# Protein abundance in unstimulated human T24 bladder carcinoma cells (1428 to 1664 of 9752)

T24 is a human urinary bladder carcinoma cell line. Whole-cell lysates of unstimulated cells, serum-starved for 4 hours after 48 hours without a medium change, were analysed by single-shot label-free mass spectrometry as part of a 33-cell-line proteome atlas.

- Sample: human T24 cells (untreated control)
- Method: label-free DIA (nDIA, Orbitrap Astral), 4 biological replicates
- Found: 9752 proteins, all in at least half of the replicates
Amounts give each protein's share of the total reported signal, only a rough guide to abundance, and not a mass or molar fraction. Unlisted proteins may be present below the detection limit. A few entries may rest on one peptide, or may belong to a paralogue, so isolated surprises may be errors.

{"gene name": "DDX19A", "amount (%)": 0.012}
{"gene name": "SHMT1", "amount (%)": 0.012}
{"gene name": "SNW1", "amount (%)": 0.012}
{"gene name": "FLOT1", "amount (%)": 0.012}
{"gene name": "TMEM109", "amount (%)": 0.012}
{"gene name": "PPM1G", "amount (%)": 0.012}
{"gene name": "SCFD1", "amount (%)": 0.012}
{"gene name": "MTREX", "amount (%)": 0.012}
{"gene name": "DPP3", "amount (%)": 0.012}
{"gene name": "PCK2", "amount (%)": 0.012}
{"gene name": "TPP1", "amount (%)": 0.012}
{"gene name": "RAD50", "amount (%)": 0.012}
{"gene name": "AGFG1", "amount (%)": 0.012}
{"gene name": "NAA50", "amount (%)": 0.012}
{"gene name": "LXN", "amount (%)": 0.012}
{"gene name": "SEPTIN8", "amount (%)": 0.012}
{"gene name": "GFPT1", "amount (%)": 0.012}
{"gene name": "HSPA4L", "amount (%)": 0.012}
{"gene name": "PIN1", "amount (%)": 0.012}
{"gene name": "DDAH2", "amount (%)": 0.012}
{"gene name": "NAXE", "amount (%)": 0.012}
{"gene name": "MAP1B", "amount (%)": 0.012}
{"gene name": "IRF2BPL", "amount (%)": 0.012}
{"gene name": "CTNNBL1", "amount (%)": 0.012}
{"gene name": "ARHGAP18", "amount (%)": 0.012}
{"gene name": "OGDH", "amount (%)": 0.012}
{"gene name": "GSTM5", "amount (%)": 0.012}
{"gene name": "NOMO2", "amount (%)": 0.012}
{"gene name": "ATP6V1G2", "amount (%)": 0.012}
{"gene name": "HIBCH", "amount (%)": 0.012}
{"gene name": "PEA15", "amount (%)": 0.012}
{"gene name": "SRSF10", "amount (%)": 0.012}
{"gene name": "RANBP3", "amount (%)": 0.012}
{"gene name": "CTPS2", "amount (%)": 0.012}
{"gene name": "KIF2A", "amount (%)": 0.012}
{"gene name": "NFU1", "amount (%)": 0.012}
{"gene name": "DUSP3", "amount (%)": 0.012}
{"gene name": "TOR1AIP1", "amount (%)": 0.012}
{"gene name": "TOMM70", "amount (%)": 0.012}
{"gene name": "TFAM", "amount (%)": 0.012}
{"gene name": "NDUFB10", "amount (%)": 0.012}
{"gene name": "PTK7", "amount (%)": 0.012}
{"gene name": "ATXN2L", "amount (%)": 0.012}
{"gene name": "FHL1", "amount (%)": 0.012}
{"gene name": "MRPS2", "amount (%)": 0.012}
{"gene name": "PPID", "amount (%)": 0.012}
{"gene name": "ARR3", "amount (%)": 0.012}
{"gene name": "RPF2", "amount (%)": 0.012}
{"gene name": "PLD3", "amount (%)": 0.012}
{"gene name": "SLC12A2", "amount (%)": 0.012}
{"gene name": "PURA", "amount (%)": 0.012}
{"gene name": "AASDHPPT", "amount (%)": 0.012}
{"gene name": "COPS4", "amount (%)": 0.012}
{"gene name": "ECH1", "amount (%)": 0.012}
{"gene name": "RHEB", "amount (%)": 0.012}
{"gene name": "MBNL1", "amount (%)": 0.012}
{"gene name": "GALK1", "amount (%)": 0.012}
{"gene name": "LUC7L", "amount (%)": 0.012}
{"gene name": "MINPP1", "amount (%)": 0.012}
{"gene name": "NIPSNAP1", "amount (%)": 0.012}
{"gene name": "MRPL11", "amount (%)": 0.012}
{"gene name": "ADPRS", "amount (%)": 0.012}
{"gene name": "NELFB", "amount (%)": 0.012}
{"gene name": "GLYR1", "amount (%)": 0.012}
{"gene name": "SNRPGP15", "amount (%)": 0.012}
{"gene name": "ARL2", "amount (%)": 0.012}
{"gene name": "SMC3", "amount (%)": 0.012}
{"gene name": "PPCS", "amount (%)": 0.012}
{"gene name": "DPY30", "amount (%)": 0.012}
{"gene name": "HUWE1", "amount (%)": 0.012}
{"gene name": "TOMM22", "amount (%)": 0.012}
{"gene name": "MORF4L2", "amount (%)": 0.012}
{"gene name": "AK3", "amount (%)": 0.012}
{"gene name": "GSN", "amount (%)": 0.012}
{"gene name": "LSM4", "amount (%)": 0.012}
{"gene name": "DR1", "amount (%)": 0.012}
{"gene name": "KLC2", "amount (%)": 0.012}
{"gene name": "IPO4", "amount (%)": 0.012}
{"gene name": "SNX3", "amount (%)": 0.012}
{"gene name": "PPA2", "amount (%)": 0.012}
{"gene name": "GTF2IRD2B", "amount (%)": 0.012}
{"gene name": "THOC2", "amount (%)": 0.012}
{"gene name": "SLC25A10", "amount (%)": 0.012}
{"gene name": "ARPC1A", "amount (%)": 0.012}
{"gene name": "DCK", "amount (%)": 0.012}
{"gene name": "DRG1", "amount (%)": 0.012}
{"gene name": "PBDC1", "amount (%)": 0.012}
{"gene name": "LETM1", "amount (%)": 0.012}
{"gene name": "FN1", "amount (%)": 0.012}
{"gene name": "PPT1", "amount (%)": 0.012}
{"gene name": "CHLSN", "amount (%)": 0.012}
{"gene name": "NEK9", "amount (%)": 0.012}
{"gene name": "LRRC57", "amount (%)": 0.012}
{"gene name": "JUP", "amount (%)": 0.012}
{"gene name": "PPP3CB", "amount (%)": 0.012}
{"gene name": "AGPS", "amount (%)": 0.012}
{"gene name": "CHCHD1", "amount (%)": 0.012}
{"gene name": "NDUFV1", "amount (%)": 0.012}
{"gene name": "CCDC47", "amount (%)": 0.012}
{"gene name": "PRKACA", "amount (%)": 0.012}
{"gene name": "COPS6", "amount (%)": 0.012}
{"gene name": "RTF1", "amount (%)": 0.012}
{"gene name": "IVD", "amount (%)": 0.012}
{"gene name": "DIABLO", "amount (%)": 0.011}
{"gene name": "XPO7", "amount (%)": 0.011}
{"gene name": "IL18", "amount (%)": 0.011}
{"gene name": "STAT3", "amount (%)": 0.011}
{"gene name": "MLEC", "amount (%)": 0.011}
{"gene name": "HEBP2", "amount (%)": 0.011}
{"gene name": "UBTF", "amount (%)": 0.011}
{"gene name": "YTHDF3", "amount (%)": 0.011}
{"gene name": "PFN3", "amount (%)": 0.011}
{"gene name": "SURF4", "amount (%)": 0.011}
{"gene name": "FERMT2", "amount (%)": 0.011}
{"gene name": "GFUS", "amount (%)": 0.011}
{"gene name": "QTRT1", "amount (%)": 0.011}
{"gene name": "SEC24D", "amount (%)": 0.011}
{"gene name": "AP3D1", "amount (%)": 0.011}
{"gene name": "RFC3", "amount (%)": 0.011}
{"gene name": "CAP2", "amount (%)": 0.011}
{"gene name": "AP2S1", "amount (%)": 0.011}
{"gene name": "TBCB", "amount (%)": 0.011}
{"gene name": "NDUFC2", "amount (%)": 0.011}
{"gene name": "GNPNAT1", "amount (%)": 0.011}
{"gene name": "LANCL1", "amount (%)": 0.011}
{"gene name": "CSK", "amount (%)": 0.011}
{"gene name": "CNOT1", "amount (%)": 0.011}
{"gene name": "POFUT1", "amount (%)": 0.011}
{"gene name": "ABHD10", "amount (%)": 0.011}
{"gene name": "PRRC1", "amount (%)": 0.011}
{"gene name": "PLPBP", "amount (%)": 0.011}
{"gene name": "P4HA1", "amount (%)": 0.011}
{"gene name": "SF3B6", "amount (%)": 0.011}
{"gene name": "PDXK", "amount (%)": 0.011}
{"gene name": "ALDH3A2", "amount (%)": 0.011}
{"gene name": "RBM25", "amount (%)": 0.011}
{"gene name": "HSPBP1", "amount (%)": 0.011}
{"gene name": "ABHD14B", "amount (%)": 0.011}
{"gene name": "FUBP3", "amount (%)": 0.011}
{"gene name": "DDX18", "amount (%)": 0.011}
{"gene name": "HERC4", "amount (%)": 0.011}
{"gene name": "COPS2", "amount (%)": 0.011}
{"gene name": "COMT", "amount (%)": 0.011}
{"gene name": "RABAC1", "amount (%)": 0.011}
{"gene name": "SNTB2", "amount (%)": 0.011}
{"gene name": "SORBS3", "amount (%)": 0.011}
{"gene name": "DYNLL2", "amount (%)": 0.011}
{"gene name": "MRI1", "amount (%)": 0.011}
{"gene name": "LPP", "amount (%)": 0.011}
{"gene name": "DHFR", "amount (%)": 0.011}
{"gene name": "PCBD1", "amount (%)": 0.011}
{"gene name": "MAPK1IP1L", "amount (%)": 0.011}
{"gene name": "UGGT1", "amount (%)": 0.011}
{"gene name": "CSTF2T", "amount (%)": 0.011}
{"gene name": "SERPINB1", "amount (%)": 0.011}
{"gene name": "MRPL45", "amount (%)": 0.011}
{"gene name": "ACOT9", "amount (%)": 0.011}
{"gene name": "NNT", "amount (%)": 0.011}
{"gene name": "CLIC5", "amount (%)": 0.011}
{"gene name": "IDH3B", "amount (%)": 0.011}
{"gene name": "ABCF2", "amount (%)": 0.011}
{"gene name": "BOP1", "amount (%)": 0.011}
{"gene name": "ABRACL", "amount (%)": 0.011}
{"gene name": "HGS", "amount (%)": 0.011}
{"gene name": "COPS5", "amount (%)": 0.011}
{"gene name": "SAMM50", "amount (%)": 0.011}
{"gene name": "SON", "amount (%)": 0.011}
{"gene name": "WASHC5", "amount (%)": 0.011}
{"gene name": "NUCB1", "amount (%)": 0.011}
{"gene name": "RRS1", "amount (%)": 0.011}
{"gene name": "RDH11", "amount (%)": 0.011}
{"gene name": "EIF4G3", "amount (%)": 0.011}
{"gene name": "WDR43", "amount (%)": 0.011}
{"gene name": "BCCIP", "amount (%)": 0.011}
{"gene name": "NEDD4L", "amount (%)": 0.011}
{"gene name": "IK", "amount (%)": 0.011}
{"gene name": "GNL1", "amount (%)": 0.011}
{"gene name": "TRAPPC3", "amount (%)": 0.011}
{"gene name": "HEATR1", "amount (%)": 0.011}
{"gene name": "XPNPEP1", "amount (%)": 0.011}
{"gene name": "ATP5MJ", "amount (%)": 0.011}
{"gene name": "RAB22A", "amount (%)": 0.011}
{"gene name": "UBE2V2", "amount (%)": 0.011}
{"gene name": "FAHD1", "amount (%)": 0.011}
{"gene name": "ELP3", "amount (%)": 0.011}
{"gene name": "PRPF4", "amount (%)": 0.011}
{"gene name": "HSDL2", "amount (%)": 0.011}
{"gene name": "SEC61A2", "amount (%)": 0.011}
{"gene name": "BPNT1", "amount (%)": 0.011}
{"gene name": "METAP1", "amount (%)": 0.011}
{"gene name": "PPP1R10", "amount (%)": 0.011}
{"gene name": "GYG1", "amount (%)": 0.011}
{"gene name": "PPP1R7", "amount (%)": 0.011}
{"gene name": "NUP155", "amount (%)": 0.011}
{"gene name": "RFC5", "amount (%)": 0.011}
{"gene name": "ILK", "amount (%)": 0.011}
{"gene name": "EDC4", "amount (%)": 0.011}
{"gene name": "COASY", "amount (%)": 0.011}
{"gene name": "USP7", "amount (%)": 0.011}
{"gene name": "CLNS1A", "amount (%)": 0.011}
{"gene name": "DPP9", "amount (%)": 0.011}
{"gene name": "MRE11", "amount (%)": 0.011}
{"gene name": "ACSL4", "amount (%)": 0.011}
{"gene name": "GFM1", "amount (%)": 0.011}
{"gene name": "TAX1BP3", "amount (%)": 0.011}
{"gene name": "PRKACB", "amount (%)": 0.011}
{"gene name": "PTPN11", "amount (%)": 0.011}
{"gene name": "DCTD", "amount (%)": 0.011}
{"gene name": "ADD1", "amount (%)": 0.011}
{"gene name": "SLC25A4", "amount (%)": 0.011}
{"gene name": "GNS", "amount (%)": 0.011}
{"gene name": "EMG1", "amount (%)": 0.011}
{"gene name": "ATP6V1E1", "amount (%)": 0.011}
{"gene name": "GLB1", "amount (%)": 0.011}
{"gene name": "SAMHD1", "amount (%)": 0.011}
{"gene name": "SMARCA5", "amount (%)": 0.011}
{"gene name": "MBOAT7", "amount (%)": 0.011}
{"gene name": "MPDU1", "amount (%)": 0.011}
{"gene name": "DDX46", "amount (%)": 0.011}
{"gene name": "RALA", "amount (%)": 0.011}
{"gene name": "IL16", "amount (%)": 0.01}
{"gene name": "WDR12", "amount (%)": 0.01}
{"gene name": "TCERG1", "amount (%)": 0.01}
{"gene name": "BAZ1B", "amount (%)": 0.01}
{"gene name": "SH3GL1", "amount (%)": 0.01}
{"gene name": "PDE12", "amount (%)": 0.01}
{"gene name": "TMED7", "amount (%)": 0.01}
{"gene name": "SEC61B", "amount (%)": 0.01}
{"gene name": "CASD1", "amount (%)": 0.01}
{"gene name": "SF3A2", "amount (%)": 0.01}
{"gene name": "SLC25A22", "amount (%)": 0.01}
{"gene name": "ALDH1A2", "amount (%)": 0.01}
{"gene name": "GGCT", "amount (%)": 0.01}
{"gene name": "ITGB5", "amount (%)": 0.01}
{"gene name": "AP3M1", "amount (%)": 0.01}
{"gene name": "ECI1", "amount (%)": 0.01}
{"gene name": "GRB2", "amount (%)": 0.01}